# Mus musculus Dok5 Docking protein 5

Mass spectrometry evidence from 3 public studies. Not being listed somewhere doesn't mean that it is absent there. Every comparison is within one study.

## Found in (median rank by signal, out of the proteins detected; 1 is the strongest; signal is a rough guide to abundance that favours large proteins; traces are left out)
* cortical neurons; #5500 of 8600 (1 study)

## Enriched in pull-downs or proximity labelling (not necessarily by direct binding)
* APEX2-CDK3 proximity labeling vs control AAV, in biotin-phenol proximity-labeled streptavidin pull-downs from AAV-infected primary mouse cortical neurons: 4.3× (n=3)

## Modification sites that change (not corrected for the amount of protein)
* S277 phosphorylation (Q91ZM9): TrkC D240A;D242A knock-in vs wild type, in cortex of 4-6 week-old mice: 1.3× lower (n=4)